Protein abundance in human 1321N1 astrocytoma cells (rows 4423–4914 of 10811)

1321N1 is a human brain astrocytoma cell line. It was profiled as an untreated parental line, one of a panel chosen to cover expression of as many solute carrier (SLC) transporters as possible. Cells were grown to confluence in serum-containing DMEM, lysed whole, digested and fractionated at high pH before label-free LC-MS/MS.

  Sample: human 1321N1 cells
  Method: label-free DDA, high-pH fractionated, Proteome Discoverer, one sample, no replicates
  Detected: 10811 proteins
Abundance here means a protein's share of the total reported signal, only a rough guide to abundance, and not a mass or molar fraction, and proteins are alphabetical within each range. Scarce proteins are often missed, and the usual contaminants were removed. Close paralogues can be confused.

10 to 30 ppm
gene_name	description
ABCA2	ATP-binding cassette sub-family A member 2
ABCB1	ATP-dependent translocase ABCB1
ABCC4	ATP-binding cassette sub-family C member 4
ABHD6	Monoacylglycerol lipase ABHD6
ABL1	Tyrosine-protein kinase ABL1
ABRAXAS1	BRCA1-A complex subunit Abraxas 1
ACAD11	Acyl-CoA dehydrogenase family member 11
ACSS2	Acetyl-coenzyme A synthetase, cytoplasmic
ADGRA3	Adhesion G protein-coupled receptor A3
ADGRG1	Adhesion G-protein coupled receptor G1
AGTPBP1	Cytosolic carboxypeptidase 1
AKT2	RAC-beta serine/threonine-protein kinase
AKT3	RAC-gamma serine/threonine-protein kinase
ALAS1	5-aminolevulinate synthase, non-specific, mitochondrial
ALDH1L2	Mitochondrial 10-formyltetrahydrofolate dehydrogenase
AMFR	E3 ubiquitin-protein ligase AMFR
ANAPC4	Anaphase-promoting complex subunit 4
ANKRD26	Ankyrin repeat domain-containing protein 26
ANKRD27	Ankyrin repeat domain-containing protein 27
ANTXR1	Anthrax toxin receptor 1
ANXA3	Annexin A3
AP5Z1	AP-5 complex subunit zeta-1
APAF1	Apoptotic protease-activating factor 1
ARHGEF7	Rho guanine nucleotide exchange factor 7
ARMCX3	Armadillo repeat-containing X-linked protein 3
ASB3	Ankyrin repeat and SOCS box protein 3
ATG4C	Cysteine protease ATG4C
ATL1	Atlastin-1
ATP11C	Phospholipid-transporting ATPase IG
ATP5PF	ATP synthase peripheral stalk subunit F6, mitochondrial
ATP6AP2	Renin receptor
ATP6V0A2	V-type proton ATPase 116 kDa subunit a 2
ATP8A1	Phospholipid-transporting ATPase IA
AVEN	Cell death regulator Aven
BANP	Protein BANP
BAP1	Ubiquitin carboxyl-terminal hydrolase BAP1
BARD1	BRCA1-associated RING domain protein 1
BCAM	Basal cell adhesion molecule
BCAP29	B-cell receptor-associated protein 29
BCR	Breakpoint cluster region protein
BEND3	BEN domain-containing protein 3
BORCS5	BLOC-1-related complex subunit 5
BRCA2	Breast cancer type 2 susceptibility protein
C19orf47	Uncharacterized protein C19orf47
C1orf122	Uncharacterized protein C1orf122
C1orf52	UPF0690 protein C1orf52
C2CD5	C2 domain-containing protein 5
C2orf49	Ashwin
C3	Complement C3
CACTIN	Splicing factor Cactin
CAMK2G	Calcium/calmodulin-dependent protein kinase type II subunit gamma
CASC3	Protein CASC3
CASP7	Caspase-7
CBX4	E3 SUMO-protein ligase CBX4
CCDC88C	Protein Daple
CCDC91	Coiled-coil domain-containing protein 91
CCHCR1	Coiled-coil alpha-helical rod protein 1
CCN1	CCN family member 1
CCNB1	G2/mitotic-specific cyclin-B1
CCNB2	G2/mitotic-specific cyclin-B2
CCNH	Cyclin-H
CCNK	Cyclin-K
CD55	Complement decay-accelerating factor
CDC25C	M-phase inducer phosphatase 3
CDC42EP1	Cdc42 effector protein 1
CDC42EP3	Cdc42 effector protein 3
CDCA7	Cell division cycle-associated protein 7
CDKN2AIPNL	CDKN2AIP N-terminal-like protein
CENPQ	Centromere protein Q
CEP135	Centrosomal protein of 135 kDa
CERK	Ceramide kinase
CERT1	Ceramide transfer protein
CFAP20	Cilia- and flagella-associated protein 20
CHAC2	Glutathione-specific gamma-glutamylcyclotransferase 2
CHCHD4	Mitochondrial intermembrane space import and assembly protein 40
CHD9	Chromodomain-helicase-DNA-binding protein 9
CHEK2	Serine/threonine-protein kinase Chk2
CHM	Rab proteins geranylgeranyltransferase component A 1
CHST14	Carbohydrate sulfotransferase 14
CLMN	Calmin
CLMP	CXADR-like membrane protein
CNOT10	CCR4-NOT transcription complex subunit 10
CNOT11	CCR4-NOT transcription complex subunit 11
COA1	Cytochrome c oxidase assembly factor 1 homolog
COG6	Conserved oligomeric Golgi complex subunit 6
COG8	Conserved oligomeric Golgi complex subunit 8
COMMD6	COMM domain-containing protein 6
COQ3	Ubiquinone biosynthesis O-methyltransferase, mitochondrial
COQ6	Ubiquinone biosynthesis monooxygenase COQ6, mitochondrial
CORO1A	Coronin-1A
COX7A2L	Cytochrome c oxidase subunit 7A2-like, mitochondrial
CPNE8	Copine-8
CRIPT	Cysteine-rich PDZ-binding protein
CSNK1D	Casein kinase I isoform delta
CSNK1G3	Casein kinase I isoform gamma-3
CT45A10	Cancer/testis antigen family 45 member A10
CXorf38	Uncharacterized protein CXorf38
DAB2IP	Disabled homolog 2-interacting protein
DCAF11	DDB1- and CUL4-associated factor 11
DCAF8L2	DDB1- and CUL4-associated factor 8-like protein 2
DCLK2	Serine/threonine-protein kinase DCLK2
DCTD	Deoxycytidylate deaminase
DEGS1	Sphingolipid delta(4)-desaturase DES1
DHRS7	Dehydrogenase/reductase SDR family member 7
DNAJB14	DnaJ homolog subfamily B member 14
DNAJB2	DnaJ homolog subfamily B member 2
DNASE2	Deoxyribonuclease-2-alpha
DNTTIP1	Deoxynucleotidyltransferase terminal-interacting protein 1
DOP1B	Protein DOP1B
DPY19L1	Protein C-mannosyl-transferase DPY19L1
DSG2	Desmoglein-2
DTD1	D-aminoacyl-tRNA deacylase 1
DTX2	Probable E3 ubiquitin-protein ligase DTX2
DYRK1A	Dual specificity tyrosine-phosphorylation-regulated kinase 1A
E2F4	Transcription factor E2F4
ECM1	Extracellular matrix protein 1
EEF1A2	Elongation factor 1-alpha 2
EFR3A	Protein EFR3 homolog A
ELF2	ETS-related transcription factor Elf-2
ELOF1	Transcription elongation factor 1 homolog
ELP4	Elongator complex protein 4
EMC4	ER membrane protein complex subunit 4
ENTR1	Endosome-associated-trafficking regulator 1
EPB41L3	Band 4.1-like protein 3
EPHB4	Ephrin type-B receptor 4
ERBB2	Receptor tyrosine-protein kinase erbB-2
ERCC2	General transcription and DNA repair factor IIH helicase subunit XPD
ERLEC1	Endoplasmic reticulum lectin 1
ESS2	Splicing factor ESS-2 homolog
EXO1	Exonuclease 1
EXOG	Nuclease EXOG, mitochondrial
FADS3	Fatty acid desaturase 3
FAIM	Fas apoptotic inhibitory molecule 1
FAM120C	Constitutive coactivator of PPAR-gamma-like protein 2
FAM168B	Myelin-associated neurite-outgrowth inhibitor
FAM193A	Protein FAM193A
FAM193B	Protein FAM193B
FAM234A	Protein FAM234A
FAM83G	Protein FAM83G
FAM8A1	Protein FAM8A1
FARP2	FERM, ARHGEF and pleckstrin domain-containing protein 2
FASTKD1	FAST kinase domain-containing protein 1, mitochondrial
FBXL6	F-box/LRR-repeat protein 6
FBXO11	F-box only protein 11
FBXO28	F-box only protein 28
FBXO3	F-box only protein 3
FKBP14	Peptidyl-prolyl cis-trans isomerase FKBP14
FN3K	Fructosamine-3-kinase
FRMD4A	FERM domain-containing protein 4A
FUCA2	Plasma alpha-L-fucosidase
FXN	Frataxin, mitochondrial
GAN	Gigaxonin
GARRE1	Granule associated Rac and RHOG effector protein 1
GDE1	Glycerophosphodiester phosphodiesterase 1
GDPGP1	GDP-D-glucose phosphorylase 1
GFER	FAD-linked sulfhydryl oxidase ALR
GFM2	Ribosome-releasing factor 2, mitochondrial
GHDC	GH3 domain-containing protein
GINS1	DNA replication complex GINS protein PSF1
GINS2	DNA replication complex GINS protein PSF2
GLRX	Glutaredoxin-1
GLRX2	Glutaredoxin-2, mitochondrial
GLRX5	Glutaredoxin-related protein 5, mitochondrial
GLTP	Glycolipid transfer protein
GNG5	Guanine nucleotide-binding protein G(I)/G(S)/G(O) subunit gamma-5
GOLGA5	Golgin subfamily A member 5
GOLPH3L	Golgi phosphoprotein 3-like
GSDME	Gasdermin-E
GSTM4	Glutathione S-transferase Mu 4
GTPBP6	Putative GTP-binding protein 6
H1-6	Histone H1t
HAUS7	HAUS augmin-like complex subunit 7
HDDC2	5'-deoxynucleotidase HDDC2
HDHD3	Haloacid dehalogenase-like hydrolase domain-containing protein 3
HDHD5	Haloacid dehalogenase-like hydrolase domain-containing 5
HEBP2	Heme-binding protein 2
HNRNPH2	Heterogeneous nuclear ribonucleoprotein H2
HPS3	BLOC-2 complex member HPS3
HSBP1	Heat shock factor-binding protein 1
HSPA2	Heat shock-related 70 kDa protein 2
ICMT	Protein-S-isoprenylcysteine O-methyltransferase
IER3IP1	Immediate early response 3-interacting protein 1
IFT172	Intraflagellar transport protein 172 homolog
IGF1R	Insulin-like growth factor 1 receptor
IGSF8	Immunoglobulin superfamily member 8
IL13RA2	Interleukin-13 receptor subunit alpha-2
IL6ST	Interleukin-6 receptor subunit beta
INPP4A	Inositol polyphosphate-4-phosphatase type I A
INPP5K	Inositol polyphosphate 5-phosphatase K
INTS7	Integrator complex subunit 7
IP6K1	Inositol hexakisphosphate kinase 1
IPO11	Importin-11
IPO13	Importin-13
IRF2BPL	Probable E3 ubiquitin-protein ligase IRF2BPL
ITFG1	T-cell immunomodulatory protein
KANSL3	KAT8 regulatory NSL complex subunit 3
KATNA1	Katanin p60 ATPase-containing subunit A1
KATNAL1	Katanin p60 ATPase-containing subunit A-like 1
KDM1B	Lysine-specific histone demethylase 2
KDM4A	Lysine-specific demethylase 4A
KIAA0319L	Dyslexia-associated protein KIAA0319-like protein
KIF21A	Kinesin-like protein KIF21A
KIF3A	Kinesin-like protein KIF3A
KIF7	Kinesin-like protein KIF7
KMT2B	Histone-lysine N-methyltransferase 2B
LAMA5	Laminin subunit alpha-5
LATS1	Serine/threonine-protein kinase LATS1
LETMD1	LETM1 domain-containing protein 1
LIMCH1	LIM and calponin homology domains-containing protein 1
LIN54	Protein lin-54 homolog
LMCD1	LIM and cysteine-rich domains protein 1
LPIN1	Phosphatidate phosphatase LPIN1
LPXN	Leupaxin
LRCH4	Leucine-rich repeat and calponin homology domain-containing protein 4
LRRC8C	Volume-regulated anion channel subunit LRRC8C
LSM1	U6 snRNA-associated Sm-like protein LSm1
LSM8	U6 snRNA-associated Sm-like protein LSm8
MADD	MAP kinase-activating death domain protein
MAGEA1	Melanoma-associated antigen 1
MAN1B1	Endoplasmic reticulum mannosyl-oligosaccharide 1,2-alpha-mannosidase
MAP2K4	Dual specificity mitogen-activated protein kinase kinase 4
MAP3K15	Mitogen-activated protein kinase kinase kinase 15
MAP3K2	Mitogen-activated protein kinase kinase kinase 2
MAPRE2	Microtubule-associated protein RP/EB family member 2
MARCHF5	E3 ubiquitin-protein ligase MARCHF5
MBD2	Methyl-CpG-binding domain protein 2
MCM10	Protein MCM10 homolog
MED29	Mediator of RNA polymerase II transcription subunit 29
MED4	Mediator of RNA polymerase II transcription subunit 4
MED8	Mediator of RNA polymerase II transcription subunit 8
MEX3D	RNA-binding protein MEX3D
MFSD6	Major facilitator superfamily domain-containing protein 6
MGAT1	Alpha-1,3-mannosyl-glycoprotein 2-beta-N-acetylglucosaminyltransferase
MIA2	Melanoma inhibitory activity protein 2
MIEN1	Migration and invasion enhancer 1
MINDY3	Ubiquitin carboxyl-terminal hydrolase MINDY-3
MINPP1	Multiple inositol polyphosphate phosphatase 1
MLLT1	Protein ENL
MLST8	Target of rapamycin complex subunit LST8
MMAB	Corrinoid adenosyltransferase MMAB
MMACHC	Cyanocobalamin reductase / alkylcobalamin dealkylase
MON1B	Vacuolar fusion protein MON1 homolog B
MPHOSPH8	M-phase phosphoprotein 8
MPP1	55 kDa erythrocyte membrane protein
MPP2	MAGUK p55 subfamily member 2
MPV17L2	Mpv17-like protein 2
MRFAP1	MORF4 family-associated protein 1
MRPL21	Large ribosomal subunit protein bL21m
MRPL23	Large ribosomal subunit protein uL23m
MRPL27	Large ribosomal subunit protein bL27m
MRPL34	Large ribosomal subunit protein bL34m
MRPL41	Large ribosomal subunit protein mL41
MRPL49	Large ribosomal subunit protein mL49
MRPS24	Small ribosomal subunit protein uS3m
MSL2	E3 ubiquitin-protein ligase MSL2
MTERF3	Transcription termination factor 3, mitochondrial
MTO1	5-taurinomethyluridine-[tRNA] synthase subunit MTO1, mitochondrial
MXRA7	Matrix-remodeling-associated protein 7
MYADM	Myeloid-associated differentiation marker
MYLK	Myosin light chain kinase, smooth muscle
NAA11	N-alpha-acetyltransferase 11
NAA16	N-alpha-acetyltransferase 16, NatA auxiliary subunit
NAA20	N-alpha-acetyltransferase 20
NAA38	N-alpha-acetyltransferase 38, NatC auxiliary subunit
NADSYN1	Glutamine-dependent NAD(+) synthetase
NARF	Nuclear prelamin A recognition factor
NAV2	Neuron navigator 2
NCOA2	Nuclear receptor coactivator 2
NCOA7	Nuclear receptor coactivator 7
NDFIP1	NEDD4 family-interacting protein 1
NDUFB3	NADH dehydrogenase [ubiquinone] 1 beta subcomplex subunit 3
NDUFB5	NADH dehydrogenase [ubiquinone] 1 beta subcomplex subunit 5, mitochondrial
NDUFB6	NADH dehydrogenase [ubiquinone] 1 beta subcomplex subunit 6
NDUFB8	NADH dehydrogenase [ubiquinone] 1 beta subcomplex subunit 8, mitochondrial
NDUFS7	NADH dehydrogenase [ubiquinone] iron-sulfur protein 7, mitochondrial
NEDD1	Protein NEDD1
NEPRO	Nucleolus and neural progenitor protein
NMRAL1	NmrA-like family domain-containing protein 1
NMT2	Glycylpeptide N-tetradecanoyltransferase 2
NOA1	Nitric oxide-associated protein 1
NOP10	H/ACA ribonucleoprotein complex subunit 3
NOPCHAP1	NOP protein chaperone 1
NPC2	NPC intracellular cholesterol transporter 2
NPHP3	Nephrocystin-3
NR2C2	Nuclear receptor subfamily 2 group C member 2
NRF1	Nuclear respiratory factor 1
NSMCE2	E3 SUMO-protein ligase NSE2
NUDT16L1	Tudor-interacting repair regulator protein
NUDT19	Acyl-coenzyme A diphosphatase NUDT19
NUDT2	Bis(5'-nucleosyl)-tetraphosphatase [asymmetrical]
NUF2	Kinetochore protein Nuf2
NUMBL	Numb-like protein
OSBP2	Oxysterol-binding protein 2
OSBPL10	Oxysterol-binding protein-related protein 10
OSBPL6	Oxysterol-binding protein-related protein 6
PAPOLG	Poly(A) polymerase gamma
PARP12	Protein mono-ADP-ribosyltransferase PARP12
PARVA	Alpha-parvin
PDCL	Phosducin-like protein
PDE4D	3',5'-cyclic-AMP phosphodiesterase 4D
PGGT1B	Geranylgeranyl transferase type-1 subunit beta
PHF10	PHD finger protein 10
PHF2	Lysine-specific demethylase PHF2
PHKA2	Phosphorylase b kinase regulatory subunit alpha, liver isoform
PI4KB	Phosphatidylinositol 4-kinase beta
PIAS1	E3 SUMO-protein ligase PIAS1
PIK3R2	Phosphatidylinositol 3-kinase regulatory subunit beta
PIN4	Peptidyl-prolyl cis-trans isomerase NIMA-interacting 4
PIP4K2A	Phosphatidylinositol 5-phosphate 4-kinase type-2 alpha
PISD	Phosphatidylserine decarboxylase proenzyme, mitochondrial
PLCB4	1-phosphatidylinositol 4,5-bisphosphate phosphodiesterase beta-4
PLCG2	1-phosphatidylinositol 4,5-bisphosphate phosphodiesterase gamma-2
PLEKHA2	Pleckstrin homology domain-containing family A member 2
PLEKHA7	Pleckstrin homology domain-containing family A member 7
PLEKHM2	Pleckstrin homology domain-containing family M member 2
PLIN2	Perilipin-2
PLSCR1	Phospholipid scramblase 1
POLB	DNA polymerase beta
POLR2F	DNA-directed RNA polymerases I, II, and III subunit RPABC2
POLR2J	DNA-directed RNA polymerase II subunit RPB11-a
POMP	Proteasome maturation protein
POTEF	POTE ankyrin domain family member F
PPP2CB	Serine/threonine-protein phosphatase 2A catalytic subunit beta isoform
PRKACA	cAMP-dependent protein kinase catalytic subunit alpha
PRKD2	Serine/threonine-protein kinase D2
PRR11	Proline-rich protein 11
PRR12	Proline-rich protein 12
PSD3	PH and SEC7 domain-containing protein 3
PTAR1	Protein prenyltransferase alpha subunit repeat-containing protein 1
PTBP2	Polypyrimidine tract-binding protein 2
PTGR1	Prostaglandin reductase 1
PTGR3	Prostaglandin reductase 3
Q6ZSR9	Uncharacterized protein FLJ45252
RAB5A	Ras-related protein Rab-5A
RABL3	Rab-like protein 3
RAD51C	DNA repair protein RAD51 homolog 3
RALGPS2	Ras-specific guanine nucleotide-releasing factor RalGPS2
RARS2	Probable arginine--tRNA ligase, mitochondrial
RBM45	RNA-binding protein 45
RBSN	Rabenosyn-5
RC3H1	Roquin-1
RCOR3	REST corepressor 3
RECQL4	ATP-dependent DNA helicase Q4
RER1	Protein RER1
RERE	Arginine-glutamic acid dipeptide repeats protein
RGS10	Regulator of G-protein signaling 10
RGS12	Regulator of G-protein signaling 12
RHOT1	Mitochondrial Rho GTPase 1
RHPN2	Rhophilin-2
RLF	Zinc finger protein Rlf
RNASEH1	Ribonuclease H1
RNF14	E3 ubiquitin-protein ligase RNF14
RNF169	E3 ubiquitin-protein ligase RNF169
RNF185	E3 ubiquitin-protein ligase RNF185
RPGR	X-linked retinitis pigmentosa GTPase regulator
RPL26L1	Ribosomal protein uL24-like
RPP38	Ribonuclease P protein subunit p38
RPS27L	Ribosomal protein eS27-like
RPS6KA5	Ribosomal protein S6 kinase alpha-5
RRP36	Ribosomal RNA processing protein 36 homolog
RTKN	Rhotekin
SAMD4B	Protein Smaug homolog 2
SATB1	DNA-binding protein SATB1
SBF2	Myotubularin-related protein 13
SCAMP2	Secretory carrier-associated membrane protein 2
SCO2	Protein SCO2 homolog, mitochondrial
SCRN2	Secernin-2
SDF2	Stromal cell-derived factor 2
SDF2L1	Stromal cell-derived factor 2-like protein 1
SDHAF3	Succinate dehydrogenase assembly factor 3, mitochondrial
SELENBP1	Methanethiol oxidase
SENP1	Sentrin-specific protease 1
SERINC3	Serine incorporator 3
SFN	14-3-3 protein sigma
SFXN4	Sideroflexin-4
SH3BGRL	Adapter SH3BGRL
SH3RF1	E3 ubiquitin-protein ligase SH3RF1
SIL1	Nucleotide exchange factor SIL1
SIPA1L1	Signal-induced proliferation-associated 1-like protein 1
SIRT2	NAD-dependent protein deacetylase sirtuin-2
SLC12A4	Solute carrier family 12 member 4
SLC25A15	Mitochondrial ornithine transporter 1
SLC25A19	Mitochondrial thiamine pyrophosphate carrier
SLC25A29	Mitochondrial basic amino acids transporter
SLC25A46	Mitochondrial outer membrane protein SLC25A46
SLC38A10	Solute carrier family 38 member 10
SLC44A2	Choline transporter-like protein 2
SLC5A3	Sodium/myo-inositol cotransporter
SLC6A15	Sodium-dependent neutral amino acid transporter B(0)AT2
SLFN5	Schlafen family member 5
SMG6	Telomerase-binding protein EST1A
SMN1	Survival motor neuron protein
SMYD3	Histone-lysine N-methyltransferase SMYD3
SNAPC4	snRNA-activating protein complex subunit 4
SNIP1	Smad nuclear-interacting protein 1
SNX11	Sorting nexin-11
SNX21	Sorting nexin-21
SNX33	Sorting nexin-33
SORT1	Sortilin
SPCS3	Signal peptidase complex subunit 3
SPIRE1	Protein spire homolog 1
SPTBN2	Spectrin beta chain, non-erythrocytic 2
STARD13	StAR-related lipid transfer protein 13
STIM2	Stromal interaction molecule 2
STK38L	Serine/threonine-protein kinase 38-like
STX18	Syntaxin-18
STXBP2	Syntaxin-binding protein 2
STXBP4	Syntaxin-binding protein 4
SYT11	Synaptotagmin-11
SYTL4	Synaptotagmin-like protein 4
TAF2	Transcription initiation factor TFIID subunit 2
TAF6L	TAF6-like RNA polymerase II p300/CBP-associated factor-associated factor 65 kDa subunit 6L
TAMM41	Phosphatidate cytidylyltransferase, mitochondrial
TCHP	Trichoplein keratin filament-binding protein
TDP2	Tyrosyl-DNA phosphodiesterase 2
TDRD7	Tudor domain-containing protein 7
TGFB1	Transforming growth factor beta-1 proprotein
TGFB1I1	Transforming growth factor beta-1-induced transcript 1 protein
TGFBR1	TGF-beta receptor type-1
TGOLN2	Trans-Golgi network integral membrane protein 2
TGS1	Trimethylguanosine synthase
THEM6	Protein THEM6
THYN1	Thymocyte nuclear protein 1
TIMM21	Mitochondrial import inner membrane translocase subunit Tim21
TIMM8A	Mitochondrial import inner membrane translocase subunit Tim8 A
TJAP1	Tight junction-associated protein 1
TMCO1	Calcium load-activated calcium channel
TMED1	Transmembrane emp24 domain-containing protein 1
TMEM120A	Transmembrane protein 120A
TMEM192	Transmembrane protein 192
TMEM230	Transmembrane protein 230
TMEM30A	Cell cycle control protein 50A
TMPPE	Transmembrane protein with metallophosphoesterase domain
TNS3	Tensin-3
TOM1L1	TOM1-like protein 1
TOMM5	Mitochondrial import receptor subunit TOM5 homolog
TOMM6	Mitochondrial import receptor subunit TOM6 homolog
TOR3A	Torsin-3A
TPBG	Trophoblast glycoprotein
TPRG1L	Tumor protein p63-regulated gene 1-like protein
TRAF6	TNF receptor-associated factor 6
TRAPPC5	Trafficking protein particle complex subunit 5
TRIM16	Tripartite motif-containing protein 16
TRIM2	Tripartite motif-containing protein 2
TRIM41	E3 ubiquitin-protein ligase TRIM41
TRMT61B	tRNA (adenine(58)-N(1))-methyltransferase, mitochondrial
TROAP	Tastin
TSR3	18S rRNA aminocarboxypropyltransferase
TTC17	Tetratricopeptide repeat protein 17
TTC27	Tetratricopeptide repeat protein 27
TTI2	TELO2-interacting protein 2
TTL	Tubulin--tyrosine ligase
TUBB4A	Tubulin beta-4A chain
TUBGCP6	Gamma-tubulin complex component 6
TYW1	S-adenosyl-L-methionine-dependent tRNA 4-demethylwyosine synthase TYW1
UGGT2	UDP-glucose:glycoprotein glucosyltransferase 2
UNK	RING finger protein unkempt homolog
UPF3B	Regulator of nonsense transcripts 3B
UQCC2	Ubiquinol-cytochrome c reductase complex assembly factor 2
USP33	Ubiquitin carboxyl-terminal hydrolase 33
UTP23	rRNA-processing protein UTP23 homolog
UVRAG	UV radiation resistance-associated gene protein
VASN	Vasorin
VMA21	Vacuolar ATPase assembly integral membrane protein VMA21
VPS13B	Intermembrane lipid transfer protein VPS13B
VPS13D	Intermembrane lipid transfer protein VPS13D
WDFY3	WD repeat and FYVE domain-containing protein 3
WDR59	GATOR2 complex protein WDR59
WDR83	WD repeat domain-containing protein 83
WDR89	WD repeat-containing protein 89
WIPF2	WAS/WASL-interacting protein family member 2
WIPI2	WD repeat domain phosphoinositide-interacting protein 2
XPC	DNA repair protein complementing XP-C cells
XRCC3	DNA repair protein XRCC3
YTHDF1	YTH domain-containing family protein 1
ZC2HC1A	Zinc finger C2HC domain-containing protein 1A
ZFAND6	AN1-type zinc finger protein 6
ZFYVE1	Zinc finger FYVE domain-containing protein 1
ZHX1	Zinc fingers and homeoboxes protein 1
ZHX2	Zinc fingers and homeoboxes protein 2
ZNF143	Zinc finger protein 143
ZNF292	Zinc finger protein 292
ZNF428	Zinc finger protein 428
ZNF579	Zinc finger protein 579
ZNF592	Zinc finger protein 592
ZNF609	Zinc finger protein 609
ZNF629	Zinc finger protein 629
ZNF827	Zinc finger protein 827
ZNF830	Zinc finger protein 830
ZNF93	Zinc finger protein 93
ZSWIM8	Zinc finger SWIM domain-containing protein 8
ZWINT	Outer kinetochore KNL1 complex subunit ZWINT